## Aryl-hydrocarbon-interacting protein-like 1 (AIPL1) in Homo sapiens [Q9NZN9]

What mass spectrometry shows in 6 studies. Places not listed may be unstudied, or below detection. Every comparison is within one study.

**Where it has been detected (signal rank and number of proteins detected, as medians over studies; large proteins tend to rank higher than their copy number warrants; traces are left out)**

  retina | #350 of 4100 (2 studies, 220 to 470)
  neural retina | #340 of 810 (1 study)
  hepatocyte spheroids | #1700 of 3100 (1 study)

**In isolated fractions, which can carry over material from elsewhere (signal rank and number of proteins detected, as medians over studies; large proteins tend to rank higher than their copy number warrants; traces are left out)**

  retina, RIPA buffer extract | #1300 of 4600 (1 study)

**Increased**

  ancestral SARS-CoV-2 (7 days) vs UV-inactivated ancestral virus [human Calu-3 lung adenocarcinoma cells]: 1.4x (n=3)
  ancestral SARS-CoV-2 (7 days) vs not infected [human Calu-3 lung adenocarcinoma cells]: 1.6x (n=3)
  alpha variant SARS-CoV-2 (7 days) vs not infected [human Calu-3 lung adenocarcinoma cells]: 2.1x (n=3)